TBC1 domain family member 23 (Tbc1d23) in Rattus norvegicus

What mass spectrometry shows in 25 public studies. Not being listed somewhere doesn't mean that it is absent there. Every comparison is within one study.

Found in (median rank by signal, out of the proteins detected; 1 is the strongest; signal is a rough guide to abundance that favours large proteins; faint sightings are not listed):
- INS-1E cells; no. 1600 of 10000 (1 study)
- NR8383 cells; no. 1400 of 6000 (1 study)
- cultured neuronal cells; no. 2100 of 6300 (1 study)
- submandibular gland; no. 1900 of 4700 (1 study)
- lung; no. 2700 of 7600 (2 studies, 2200 to 3100)
- spermatids; no. 2200 of 4200 (1 study)
- Sertoli cells; no. 2300 of 4400 (1 study)
- hippocampus; no. 3300 of 8500 (2 studies, 2700 to 3900)
- cardiomyocytes; no. 2700 of 5500 (1 study)
- right atrium; no. 2800 of 5700 (1 study)
- INS-1 cells; no. 2600 of 5000 (1 study)
- left atrium; no. 2900 of 5600 (1 study)
- spermatocytes; no. 2500 of 4300 (1 study)
- frontal cortex; no. 3200 of 6700 (1 study)
- astrocytes; no. 2500 of 3700 (1 study)
- spinal cord; no. 3500 of 6900 (2 studies, 2400 to 4500)
- cortical neurons; no. 2900 of 4700 (1 study)
- kidney; no. 3700 of 7600 (2 studies, 3200 to 4200)
- atrial cardiomyocytes; no. 2900 of 4400 (1 study)
- right ventricle; no. 3300 of 5300 (1 study)
- cerebellar white matter; no. 3200 of 4900 (1 study)
- primitive heart tube; no. 3900 of 7100 (1 study)
- bone marrow mesenchymal stromal cells; no. 4100 of 7300 (1 study)
- cerebellum molecular layer; no. 3500 of 5100 (1 study)
- neurointermediate lobe of pituitary; no. 4400 of 7400 (2 studies, 4200 to 4500)
- testis; no. 3900 of 5600 (1 study)
- heart primordium; no. 4600 of 7200 (1 study)

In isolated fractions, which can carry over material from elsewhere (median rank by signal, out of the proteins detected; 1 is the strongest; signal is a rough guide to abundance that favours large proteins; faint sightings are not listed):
- INS-1E cells, cytoplasm; no. 1200 of 6800 (1 study)
- INS-1E cells, membranes; no. 1700 of 9300 (1 study)

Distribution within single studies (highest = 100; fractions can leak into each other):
- right atrium 100, left atrium 94, right ventricle 72, left ventricle 34
- fractions of INS-1E cells: cytoplasm 100, whole 65, membranes 55, nucleus 14

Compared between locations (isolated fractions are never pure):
- Rattus norvegicus INS-1E cells; nucleus vs total lysate: 4.9-fold lower (n=3)
- heart tissue of rats; left atrium vs left ventricle: 2.6-fold higher (n=3)